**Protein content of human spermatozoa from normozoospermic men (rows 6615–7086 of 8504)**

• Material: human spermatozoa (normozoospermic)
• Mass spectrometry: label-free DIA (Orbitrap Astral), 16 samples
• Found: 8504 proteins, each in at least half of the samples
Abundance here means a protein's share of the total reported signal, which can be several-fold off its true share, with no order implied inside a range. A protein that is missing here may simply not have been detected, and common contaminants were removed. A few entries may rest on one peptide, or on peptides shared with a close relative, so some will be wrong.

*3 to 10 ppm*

| gene | protein |
| --- | --- |
| A4GALT | Lactosylceramide 4-alpha-galactosyltransferase |
| ABCC1 | Multidrug resistance-associated protein 1 |
| ABHD1 | Protein ABHD1 |
| ABHD17C | Alpha/beta hydrolase domain-containing protein 17C |
| ABHD5 | 1-acylglycerol-3-phosphate O-acyltransferase ABHD5 |
| ABL1 | Tyrosine-protein kinase ABL1 |
| ACSL4 | Long-chain-fatty-acid--CoA ligase 4 |
| ADAM15 | Disintegrin and metalloproteinase domain-containing protein 15 |
| ADAM28 | Disintegrin and metalloproteinase domain-containing protein 28 |
| AGAP1 | Arf-GAP with GTPase, ANK repeat and PH domain-containing protein 1 |
| AGFG2 | Arf-GAP domain and FG repeat-containing protein 2 |
| AJM1 | Apical junction component 1 homolog |
| AKT1S1 | Proline-rich AKT1 substrate 1 |
| AMOTL1 | Angiomotin-like protein 1 |
| ANKRD22 | Ankyrin repeat domain-containing protein 22 |
| ANP32E | Acidic leucine-rich nuclear phosphoprotein 32 family member E |
| ANTXR2 | Anthrax toxin receptor 2 |
| AP5S1 | AP-5 complex subunit sigma-1 |
| ARB2A | Cotranscriptional regulator ARB2A |
| ARHGAP4 | Rho GTPase-activating protein 4 |
| ARHGAP5 | Rho GTPase-activating protein 5 |
| ARRB2 | Beta-arrestin-2 |
| ARSD | Arylsulfatase D |
| ATP13A4 | Probable cation-transporting ATPase 13A4 |
| B4GALT7 | Beta-1,4-galactosyltransferase 7 |
| BAG3 | BAG family molecular chaperone regulator 3 |
| BAZ2B | Bromodomain adjacent to zinc finger domain protein 2B |
| BCL2L11 | Bcl-2-like protein 11 |
| BIN2 | Bridging integrator 2 |
| BLOC1S1 | Biogenesis of lysosome-related organelles complex 1 subunit 1 |
| BMP8B/BMP8A | Bone morphogenetic protein 8B |
| BST2 | Bone marrow stromal antigen 2 |
| BTF3L4 | Transcription factor BTF3 homolog 4 |
| C16orf89 | UPF0764 protein C16orf89 |
| C3orf38 | Uncharacterized protein C3orf38 |
| C5orf63 | Glutaredoxin-like protein C5orf63 |
| C9orf43 | Uncharacterized protein C9orf43 |
| CA6 | Carbonic anhydrase 6 |
| CACNG6 | Voltage-dependent calcium channel gamma-6 subunit |
| CADM3 | Cell adhesion molecule 3 |
| CASP1 | Caspase-1 |
| CCAR1 | Cell division cycle and apoptosis regulator protein 1 |
| CCDC15 | Coiled-coil domain-containing protein 15 |
| CCDC186 | Coiled-coil domain-containing protein 186 |
| CCDC192 | Coiled-coil domain-containing protein 192 |
| CCDC74A | Coiled-coil domain-containing protein 74A |
| CCDC88A | Girdin |
| CCHCR1 | Coiled-coil alpha-helical rod protein 1 |
| CCNDBP1 | Cyclin-D1-binding protein 1 |
| CCNH | Cyclin-H |
| CCSAP | Centriole, cilia and spindle-associated protein |
| CD200 | OX-2 membrane glycoprotein |
| CD320 | CD320 antigen |
| CDK20 | Cyclin-dependent kinase 20 |
| CDK3 | Cyclin-dependent kinase 3 |
| CDK6 | Cyclin-dependent kinase 6 |
| CEACAM8 | Cell adhesion molecule CEACAM8 |
| CELF1 | CUGBP Elav-like family member 1 |
| CEP290 | Centrosomal protein of 290 kDa |
| CEP295 | Centrosomal protein of 295 kDa |
| CEP350 | Centrosome-associated protein 350 |
| CEP55 | Centrosomal protein of 55 kDa |
| CERS6 | Ceramide synthase 6 |
| CHML | Rab proteins geranylgeranyltransferase component A 2 |
| CHPF | Chondroitin sulfate synthase 2 |
| CHST12 | Carbohydrate sulfotransferase 12 |
| CHTF18 | Chromosome transmission fidelity protein 18 homolog |
| CKAP2 | Cytoskeleton-associated protein 2 |
| CLK4 | Dual specificity protein kinase CLK4 |
| CMTR2 | Cap-specific mRNA (nucleoside-2'-O-)-methyltransferase 2 |
| CNDP1 | Beta-Ala-His dipeptidase |
| CNTN1 | Contactin-1 |
| COBL | Protein cordon-bleu |
| COL6A2 | Collagen alpha-2(VI) chain |
| COMMD6 | COMM domain-containing protein 6 |
| COMTD1 | Catechol O-methyltransferase domain-containing protein 1 |
| CPSF6 | Cleavage and polyadenylation specificity factor subunit 6 |
| CRACR2A | EF-hand calcium-binding domain-containing protein 4B |
| CREG1 | Protein CREG1 |
| CREM | cAMP-responsive element modulator |
| CRP | C-reactive protein |
| CTBP2 | C-terminal-binding protein 2 |
| CTDSP1 | Carboxy-terminal domain RNA polymerase II polypeptide A small phosphatase 1 |
| CTDSP2 | Carboxy-terminal domain RNA polymerase II polypeptide A small phosphatase 2 |
| CTR9 | RNA polymerase-associated protein CTR9 homolog |
| CUL7 | Cullin-7 |
| CUL9 | Cullin-9 |
| CXCL14 | C-X-C motif chemokine 14 |
| CXorf51A/CXorf51B | Uncharacterized protein CXorf51A |
| DCTD | Deoxycytidylate deaminase |
| DDX24 | ATP-dependent RNA helicase DDX24 |
| DEDD | Death effector domain-containing protein |
| DEFB131B/DEFB131A | Beta-defensin 131B |
| DENND4A | C-myc promoter-binding protein |
| DENND6A | Protein DENND6A |
| DGKI | Diacylglycerol kinase iota |
| DMXL2 | DmX-like protein 2 |
| DNAAF3 | Dynein axonemal assembly factor 3 |
| DNAJC1 | DnaJ homolog subfamily C member 1 |
| DNAJC16 | DnaJ homolog subfamily C member 16 |
| DNASE1 | Deoxyribonuclease-1 |
| DNASE2 | Deoxyribonuclease-2-alpha |
| DPH6 | Diphthine--ammonia ligase |
| DST | Dystonin |
| DTNBP1 | Dysbindin |
| DXO | Decapping and exoribonuclease protein |
| DYRK3 | Dual specificity tyrosine-phosphorylation-regulated kinase 3 |
| DYSF | Dysferlin |
| EFCAB8 | EF-hand calcium-binding domain-containing protein 8 |
| EHBP1 | EH domain-binding protein 1 |
| EIF2AK3 | Eukaryotic translation initiation factor 2-alpha kinase 3 |
| EMILIN3 | EMILIN-3 |
| ENTPD4 | Ectonucleoside triphosphate diphosphohydrolase 4 |
| EPB41L2 | Band 4.1-like protein 2 |
| EPB41L4A | Band 4.1-like protein 4A |
| ERBB2 | Receptor tyrosine-protein kinase erbB-2 |
| ERC2 | ERC protein 2 |
| ERCC1 | DNA excision repair protein ERCC-1 |
| ESRP2 | Epithelial splicing regulatory protein 2 |
| EVI5 | Ecotropic viral integration site 5 protein homolog |
| EXOSC6 | Exosome complex component MTR3 |
| EXOSC8 | Exosome complex component RRP43 |
| FADS1 | Acyl-CoA (8-3)-desaturase |
| FAM118A | Protein FAM118A |
| FAM20C | Extracellular serine/threonine protein kinase FAM20C |
| FANCM | Fanconi anemia group M protein |
| FARS2 | Phenylalanine--tRNA ligase, mitochondrial |
| FBLIM1 | Filamin-binding LIM protein 1 |
| FBXL2 | F-box/LRR-repeat protein 2 |
| FBXO39 | F-box only protein 39 |
| FBXO42 | F-box only protein 42 |
| FBXO9 | F-box only protein 9 |
| FBXW11 | F-box/WD repeat-containing protein 11 |
| FBXW8 | F-box/WD repeat-containing protein 8 |
| FCGRT | IgG receptor FcRn large subunit p51 |
| FCHO2 | F-BAR domain only protein 2 |
| FEM1A | Protein fem-1 homolog A |
| FGFR1OP2 | FGFR1 oncogene partner 2 |
| FGR | Tyrosine-protein kinase Fgr |
| FHIP2B | FHF complex subunit HOOK-interacting protein 2B |
| FKBP10 | Peptidyl-prolyl cis-trans isomerase FKBP10 |
| FKBP7 | Peptidyl-prolyl cis-trans isomerase FKBP7 |
| FKBP9 | Peptidyl-prolyl cis-trans isomerase FKBP9 |
| FKRP | Ribitol 5-phosphate transferase FKRP |
| FLT1 | Vascular endothelial growth factor receptor 1 |
| FMR1 | Fragile X messenger ribonucleoprotein 1 |
| FNBP1 | Formin-binding protein 1 |
| FUS | RNA-binding protein FUS |
| FUZ | Protein fuzzy homolog |
| GALNT1 | Polypeptide N-acetylgalactosaminyltransferase 1 |
| GALNT17 | Polypeptide N-acetylgalactosaminyltransferase 17 |
| GALNT4 | Polypeptide N-acetylgalactosaminyltransferase 4 |
| GARIN1A | Golgi-associated RAB2 interactor protein 1A |
| GAS2L1 | GAS2-like protein 1 |
| GATC | Glutamyl-tRNA(Gln) amidotransferase subunit C, mitochondrial |
| GBA2 | Non-lysosomal glucosylceramidase |
| GBP2 | Guanylate-binding protein 2 |
| GCNA | Germ cell nuclear acidic protein |
| GCNT1 | Beta-1,3-galactosyl-O-glycosyl-glycoprotein beta-1,6-N-acetylglucosaminyltransferase |
| GCNT3 | Beta-1,3-galactosyl-O-glycosyl-glycoprotein beta-1,6-N-acetylglucosaminyltransferase 3 |
| GDA | Guanine deaminase |
| GEMIN6 | Gem-associated protein 6 |
| GGT7 | Glutathione hydrolase 7 |
| GIGYF2 | GRB10-interacting GYF protein 2 |
| GLMP | Glycosylated lysosomal membrane protein |
| GNB4 | Guanine nucleotide-binding protein subunit beta-4 |
| GNG4 | Guanine nucleotide-binding protein G(I)/G(S)/G(O) subunit gamma-4 |
| GOLGA1 | Golgin subfamily A member 1 |
| GOLGA4 | Golgin subfamily A member 4 |
| GOLGA5 | Golgin subfamily A member 5 |
| GOLGA6L7 | Golgin subfamily A member 6-like protein 7 |
| GPAT2 | Glycerol-3-phosphate acyltransferase 2, mitochondrial |
| GPCPD1 | Glycerophosphocholine phosphodiesterase GPCPD1 |
| GPN2 | GPN-loop GTPase 2 |
| GRB10 | Growth factor receptor-bound protein 10 |
| GRID2 | Glutamate receptor ionotropic, delta-2 |
| GSDMB | Gasdermin-B |
| GTF2I | General transcription factor II-I |
| GTF3C5 | General transcription factor 3C polypeptide 5 |
| GTPBP4 | GTP-binding protein 4 |
| GUCD1 | Protein GUCD1 |
| GUCY1A1 | Guanylate cyclase soluble subunit alpha-1 |
| GUCY1B1 | Guanylate cyclase soluble subunit beta-1 |
| H1-0 | Histone H1.0 |
| HAT1 | Histone acetyltransferase type B catalytic subunit |
| HCFC2 | Host cell factor 2 |
| HDAC10 | Polyamine deacetylase HDAC10 |
| HERPUD1 | Homocysteine-responsive endoplasmic reticulum-resident ubiquitin-like domain member 1 protein |
| HHAT | Protein-cysteine N-palmitoyltransferase HHAT |
| HIPK4 | Homeodomain-interacting protein kinase 4 |
| HMGA1 | High mobility group protein HMG-I/HMG-Y |
| HNRNPAB | Heterogeneous nuclear ribonucleoprotein A/B |
| HNRNPLL | Heterogeneous nuclear ribonucleoprotein L-like |
| HOOK2 | Protein Hook homolog 2 |
| HPGD | 15-hydroxyprostaglandin dehydrogenase [NAD(+)] |
| HSFX4 | Heat shock transcription factor, X-linked member 4 |
| HYCC1 | Hyccin |
| IBTK | Inhibitor of Bruton tyrosine kinase |
| ICA1L | Islet cell autoantigen 1-like protein |
| ICAM1 | Intercellular adhesion molecule 1 |
| ICAM3 | Intercellular adhesion molecule 3 |
| IFI30 | Gamma-interferon-inducible lysosomal thiol reductase |
| IGFBP3 | Insulin-like growth factor-binding protein 3 |
| IL18 | Interleukin-18 |
| IL1R1 | Interleukin-1 receptor type 1 |
| IL20 | Interleukin-20 |
| ILKAP | Integrin-linked kinase-associated serine/threonine phosphatase 2C |
| IRF5 | Interferon regulatory factor 5 |
| ITGAL | Integrin alpha-L |
| ITGAV | Integrin alpha-V |
| ITPRIP | Inositol 1,4,5-trisphosphate receptor-interacting protein |
| ITSN1 | Intersectin-1 |
| IVL | Involucrin |
| JMJD6 | Bifunctional arginine demethylase and lysyl-hydroxylase JMJD6 |
| JMY | Junction-mediating and -regulatory protein |
| JOSD1 | Josephin-1 |
| KCP | Kielin/chordin-like protein |
| KCTD10 | BTB/POZ domain-containing adapter for CUL3-mediated RhoA degradation protein 3 |
| KIAA1671 | Uncharacterized protein KIAA1671 |
| KIDINS220 | Kinase D-interacting substrate of 220 kDa |
| KIF13A | Kinesin-like protein KIF13A |
| KIF16B | Kinesin-like protein KIF16B |
| KIF27 | Kinesin-like protein KIF27 |
| KLHDC4 | Kelch domain-containing protein 4 |
| KRIT1 | Krev interaction trapped protein 1 |
| LAS1L | Ribosomal biogenesis protein LAS1L |
| LGALS7 | Galectin-7 |
| LIMK2 | LIM domain kinase 2 |
| LRATD2 | Protein LRATD2 |
| LRRC24 | Leucine-rich repeat-containing protein 24 |
| LRRC49 | Leucine-rich repeat-containing protein 49 |
| LRRC63 | Leucine-rich repeat-containing protein 63 |
| LRRC69 | Leucine-rich repeat-containing protein 69 |
| LY6G6C | Lymphocyte antigen 6 complex locus protein G6c |
| LYAR | Cell growth-regulating nucleolar protein |
| LYRM9 | LYR motif-containing protein 9 |
| MAGEA10 | Melanoma-associated antigen 10 |
| MAN2B2 | Epididymis-specific alpha-mannosidase |
| MANBAL | Protein MANBAL |
| MAP1B | Microtubule-associated protein 1B |
| MAP4K2 | Mitogen-activated protein kinase kinase kinase kinase 2 |
| MAP4K3 | Mitogen-activated protein kinase kinase kinase kinase 3 |
| MBD1 | Methyl-CpG-binding domain protein 1 |
| MCMBP | Mini-chromosome maintenance complex-binding protein |
| MCUB | Calcium uniporter regulatory subunit MCUb, mitochondrial |
| MELTF | Melanotransferrin |
| METTL9 | Protein-L-histidine N-pros-methyltransferase |
| MFNG | Beta-1,3-N-acetylglucosaminyltransferase manic fringe |
| MINDY2 | Ubiquitin carboxyl-terminal hydrolase MINDY-2 |
| MIS18A | Protein Mis18-alpha |
| MLLT1 | Protein ENL |
| MRC1 | Macrophage mannose receptor 1 |
| MRPL12 | Large ribosomal subunit protein bL12m |
| MRPL19 | Large ribosomal subunit protein bL19m |
| MRPL28 | Large ribosomal subunit protein bL28m |
| MRPL38 | Large ribosomal subunit protein mL38 |
| MRPL39 | Large ribosomal subunit protein mL39 |
| MRPL58 | Large ribosomal subunit protein mL62 |
| MRPS10 | Small ribosomal subunit protein uS10m |
| MRPS21 | Small ribosomal subunit protein bS21m |
| MRPS25 | Small ribosomal subunit protein mS25 |
| MRPS28 | Small ribosomal subunit protein bS1m |
| MRPS30 | Large ribosomal subunit protein mL65 |
| MRPS31 | Small ribosomal subunit protein mS31 |
| MRPS5 | Small ribosomal subunit protein uS5m |
| MRPS6 | Small ribosomal subunit protein bS6m |
| MRPS9 | Small ribosomal subunit protein uS9m |
| MTREX | Exosome RNA helicase MTR4 |
| MYO3B | Myosin-IIIb |
| NAPSA | Napsin-A |
| NAT10 | RNA cytidine acetyltransferase |
| NCALD | Neurocalcin-delta |
| NCF4 | Neutrophil cytosol factor 4 |
| NDRG4 | Protein NDRG4 |
| NDUFA1 | NADH dehydrogenase [ubiquinone] 1 alpha subcomplex subunit 1 |
| NEB | Nebulin |
| NEDD1 | Protein NEDD1 |
| NEK3 | Serine/threonine-protein kinase Nek3 |
| NFIX | Nuclear factor 1 X-type |
| NIPBL | Nipped-B-like protein |
| NLRC4 | NLR family CARD domain-containing protein 4 |
| NOMO1 | BOS complex subunit NOMO1 |
| NR2C2AP | Nuclear receptor 2C2-associated protein |
| NT5DC2 | 5'-nucleotidase domain-containing protein 2 |
| NUFIP2 | FMR1-interacting protein NUFIP2 |
| OCIAD2 | OCIA domain-containing protein 2 |
| OTUD4 | OTU domain-containing protein 4 |
| OXA1L | Mitochondrial inner membrane protein OXA1L |
| P3H4 | Endoplasmic reticulum protein SC65 |
| P4HA2 | Prolyl 4-hydroxylase subunit alpha-2 |
| PAPOLA | Poly(A) polymerase alpha |
| PCNX1 | Pecanex-like protein 1 |
| PDCD2 | Programmed cell death protein 2 |
| PDCD2L | Programmed cell death protein 2-like |
| PDE4A | 3',5'-cyclic-AMP phosphodiesterase 4A |
| PDS5B | Sister chromatid cohesion protein PDS5 homolog B |
| PEX11A | Peroxisomal membrane protein 11A |
| PEX2 | Peroxisome biogenesis factor 2 |
| PHOSPHO2 | Pyridoxal phosphate phosphatase PHOSPHO2 |
| PHRF1 | PHD and RING finger domain-containing protein 1 |
| PIGL | N-acetylglucosaminyl-phosphatidylinositol de-N-acetylase |
| PIGQ | Phosphatidylinositol N-acetylglucosaminyltransferase subunit Q |
| PKDREJ | Polycystin family receptor for egg jelly |
| PKMYT1 | Membrane-associated tyrosine- and threonine-specific cdc2-inhibitory kinase |
| PLAUR | Urokinase plasminogen activator surface receptor |
| PLD1 | Phospholipase D1 |
| PLEKHB2 | Pleckstrin homology domain-containing family B member 2 |
| PLEKHF2 | Pleckstrin homology domain-containing family F member 2 |
| PLEKHO2 | Pleckstrin homology domain-containing family O member 2 |
| PLPP2 | Phospholipid phosphatase 2 |
| PLXDC2 | Plexin domain-containing protein 2 |
| PNMA6F | Paraneoplastic antigen Ma6F |
| PNN | Pinin |
| POLL | DNA polymerase lambda |
| POMT2 | Protein O-mannosyl-transferase 2 |
| PPIE | Peptidyl-prolyl cis-trans isomerase E |
| PRADC1 | Protease-associated domain-containing protein 1 |
| PRG2 | Bone marrow proteoglycan |
| PRKCG | Protein kinase C gamma type |
| PRMT2 | Protein arginine N-methyltransferase 2 |
| PROS1 | Vitamin K-dependent protein S |
| PROSER2 | Proline and serine-rich protein 2 |
| PRPF38A | Pre-mRNA-splicing factor 38A |
| PRPF39 | Pre-mRNA-processing factor 39 |
| PRPF4 | U4/U6 small nuclear ribonucleoprotein Prp4 |
| PRSS22 | Brain-specific serine protease 4 |
| PSMB8 | Proteasome subunit beta type-8 |
| PTOV1 | Prostate tumor-overexpressed gene 1 protein |
| PTPN18 | Tyrosine-protein phosphatase non-receptor type 18 |
| PTPN20 | Tyrosine-protein phosphatase non-receptor type 20 |
| PTPRS | Receptor-type tyrosine-protein phosphatase S |
| PUM2 | Pumilio homolog 2 |
| PYROXD1 | Pyridine nucleotide-disulfide oxidoreductase domain-containing protein 1 |
| QPRT | Nicotinate-nucleotide pyrophosphorylase [carboxylating] |
| QRICH1 | Transcriptional regulator QRICH1 |
| QSOX2 | Sulfhydryl oxidase 2 |
| RAB31 | Ras-related protein Rab-31 |
| RAB39B | Ras-related protein Rab-39B |
| RAD21 | Double-strand-break repair protein rad21 homolog |
| RB1CC1 | RB1-inducible coiled-coil protein 1 |
| RBKS | Ribokinase |
| RCCD1 | RCC1 domain-containing protein 1 |
| RCHY1 | RING finger and CHY zinc finger domain-containing protein 1 |
| RDH10 | Retinol dehydrogenase 10 |
| RETREG3 | Reticulophagy regulator 3 |
| RFC3 | Replication factor C subunit 3 |
| RFC4 | Replication factor C subunit 4 |
| RIC1 | Guanine nucleotide exchange factor subunit RIC1 |
| RILPL1 | RILP-like protein 1 |
| RIOX1 | Ribosomal oxygenase 1 |
| RNF216 | E3 ubiquitin-protein ligase RNF216 |
| RNPS1 | RNA-binding protein with serine-rich domain 1 |
| RRN3 | RNA polymerase I-specific transcription initiation factor RRN3 |
| RSPH10B | Radial spoke head 10 homolog B |
| RTTN | Rotatin |
| SART1 | U4/U6.U5 tri-snRNP-associated protein 1 |
| SASH1 | SAM and SH3 domain-containing protein 1 |
| SBSPON | Somatomedin-B and thrombospondin type-1 domain-containing protein |
| SCGN | Secretagogin |
| SCML2 | Sex comb on midleg-like protein 2 |
| SCYL3 | Protein-associating with the carboxyl-terminal domain of ezrin |
| SEMA3E | Semaphorin-3E |
| SERBP1 | SERPINE1 mRNA-binding protein 1 |
| SERGEF | Secretion-regulating guanine nucleotide exchange factor |
| SERINC5 | Serine incorporator 5 |
| SERPINA4 | Kallistatin |
| SERPINB7 | Serpin B7 |
| SH3BP2 | SH3 domain-binding protein 2 |
| SH3YL1 | SH3 domain-containing YSC84-like protein 1 |
| SIPA1 | Signal-induced proliferation-associated protein 1 |
| SLAIN2 | SLAIN motif-containing protein 2 |
| SLC12A9 | Solute carrier family 12 member 9 |
| SLC15A3 | Solute carrier family 15 member 3 |
| SLC18A2 | Synaptic vesicular amine transporter |
| SLC30A5 | Proton-coupled zinc antiporter SLC30A5 |
| SLC30A6 | Zinc transporter 6 |
| SLC41A1 | Solute carrier family 41 member 1 |
| SLC43A2 | Large neutral amino acids transporter small subunit 4 |
| SLC46A1 | Proton-coupled folate transporter |
| SLC4A1AP | Kanadaptin |
| SLC6A11 | Sodium- and chloride-dependent GABA transporter 3 |
| SLC6A14 | Sodium- and chloride-dependent neutral and basic amino acid transporter B(0+) |
| SLC7A4 | Cationic amino acid transporter 4 |
| SLC7A6OS | Probable RNA polymerase II nuclear localization protein SLC7A6OS |
| SLC7A8 | Large neutral amino acids transporter small subunit 2 |
| SLCO3A1 | Solute carrier organic anion transporter family member 3A1 |
| SLFN11 | Schlafen family member 11 |
| SMAD3 | Mothers against decapentaplegic homolog 3 |
| SMG7 | Nonsense-mediated mRNA decay factor SMG7 |
| SNAP47 | Synaptosomal-associated protein 47 |
| SNRNP70 | U1 small nuclear ribonucleoprotein 70 kDa |
| SNX16 | Sorting nexin-16 |
| SOWAHC | Ankyrin repeat domain-containing protein SOWAHC |
| SPANXN5 | Sperm protein associated with the nucleus on the X chromosome N5 |
| SPATA22 | Spermatogenesis-associated protein 22 |
| SPATS2L | SPATS2-like protein |
| SPTLC2 | Serine palmitoyltransferase 2 |
| SRA1 | Steroid receptor RNA activator 1 |
| SRP19 | Signal recognition particle 19 kDa protein |
| SRR | Serine racemase |
| SRSF5 | Serine/arginine-rich splicing factor 5 |
| SRSF6 | Serine/arginine-rich splicing factor 6 |
| SSU72 | RNA polymerase II subunit A C-terminal domain phosphatase SSU72 |
| ST14 | Suppressor of tumorigenicity 14 protein |
| STARD7 | StAR-related lipid transfer protein 7, mitochondrial |
| STBD1 | Starch-binding domain-containing protein 1 |
| STEAP1B/STEAP1 | STEAP family member 1B |
| STK17B | Serine/threonine-protein kinase 17B |
| STX16 | Syntaxin-16 |
| SUFU | Suppressor of fused homolog |
| SUOX | Sulfite oxidase, mitochondrial |
| SYNE2 | Nesprin-2 |
| SZT2 | KICSTOR complex protein SZT2 |
| TAOK2 | Serine/threonine-protein kinase TAO2 |
| TCERG1 | Transcription elongation regulator 1 |
| TCN2 | Transcobalamin-2 |
| TEX10 | Testis-expressed protein 10 |
| TFEB | Transcription factor EB |
| TGFB1 | Transforming growth factor beta-1 proprotein |
| THOC3 | THO complex subunit 3 |
| THUMPD1 | THUMP domain-containing protein 1 |
| TIFA | TRAF-interacting protein with FHA domain-containing protein A |
| TIMM8A | Mitochondrial import inner membrane translocase subunit Tim8 A |
| TJAP1 | Tight junction-associated protein 1 |
| TJP3 | Tight junction protein ZO-3 |
| TLR1 | Toll-like receptor 1 |
| TMC6 | Transmembrane channel-like protein 6 |
| TMEM186 | Transmembrane protein 186 |
| TMEM217 | Transmembrane protein 217 |
| TMEM248 | Transmembrane protein 248 |
| TMEM45A | Transmembrane protein 45A |
| TMEM68 | DGAT1/2-independent enzyme synthesizing storage lipids |
| TMPPE | Transmembrane protein with metallophosphoesterase domain |
| TNFRSF21 | Tumor necrosis factor receptor superfamily member 21 |
| TPRG1L | Tumor protein p63-regulated gene 1-like protein |
| TRAF7 | E3 ubiquitin-protein ligase TRAF7 |
| TRIM26 | Tripartite motif-containing protein 26 |
| TRIM3 | Tripartite motif-containing protein 3 |
| TRIO | Triple functional domain protein |
| TRIP10 | Cdc42-interacting protein 4 |
| TRIP11 | Thyroid receptor-interacting protein 11 |
| TRMU | Mitochondrial tRNA-specific 2-thiouridylase 1 |
| TSPAN9 | Tetraspanin-9 |
| TSR1 | Pre-rRNA-processing protein TSR1 homolog |
| TTC13 | Tetratricopeptide repeat protein 13 |
| TYW1 | S-adenosyl-L-methionine-dependent tRNA 4-demethylwyosine synthase TYW1 |
| TYW5 | tRNA wybutosine-synthesizing protein 5 |
| UBL5 | Ubiquitin-like protein 5 |
| UBL7 | Ubiquitin-like protein 7 |
| UBP1 | Upstream-binding protein 1 |
| USP28 | Ubiquitin carboxyl-terminal hydrolase 28 |
| USP43 | Ubiquitin carboxyl-terminal hydrolase 43 |
| VASH1 | Tubulinyl-Tyr carboxypeptidase 1 |
| VNN2 | Pantetheine hydrolase VNN2 |
| WASHC2A | WASH complex subunit 2A |
| WDR3 | WD repeat-containing protein 3 |
| WDR5 | WD repeat-containing protein 5 |
| WDR59 | GATOR2 complex protein WDR59 |
| WEE1 | Wee1-like protein kinase |
| WWC1 | Protein KIBRA |
| WWC2 | Protein WWC2 |
| XAB2 | Pre-mRNA-splicing factor SYF1 |
| XRCC4 | DNA repair protein XRCC4 |
| YME1L1 | ATP-dependent zinc metalloprotease YME1L1 |
| YTHDF3 | YTH domain-containing family protein 3 |
| ZBTB34 | Zinc finger and BTB domain-containing protein 34 |
| ZC2HC1B | Zinc finger C2HC domain-containing protein 1B |
| ZC3H11B | Zinc finger CCCH domain-containing protein 11B |
| ZDHHC12 | Palmitoyltransferase ZDHHC12 |
| ZFYVE21 | Zinc finger FYVE domain-containing protein 21 |
| ZNF330 | Zinc finger protein 330 |
| ZNF475 | Zinc finger protein 475 |